Caenorhabditis elegans hum-2 – Heavy chain, Unconventional Myosin

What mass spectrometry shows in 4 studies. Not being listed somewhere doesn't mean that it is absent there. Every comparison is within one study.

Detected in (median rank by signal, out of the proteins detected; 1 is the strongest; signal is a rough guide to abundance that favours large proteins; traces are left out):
• young adult	#3400 of 5400 (1 study)

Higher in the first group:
• day 6 vs day 0, wild type, in insoluble protein aggregates from Caenorhabditis elegans: 2.1× (n=3)
• ncl-1 RNAi vs control RNAi at adult day 12, in whole adult Caenorhabditis elegans worms fed E. coli HT115: 1.8× (n=5)

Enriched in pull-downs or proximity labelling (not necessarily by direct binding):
• TurboID::PRG-1 pull-down vs TurboID::PIE-1 3'UTR control, in TurboID proximity-labelling pull-downs from adult Caenorhabditis elegans: 4.5× (n=3)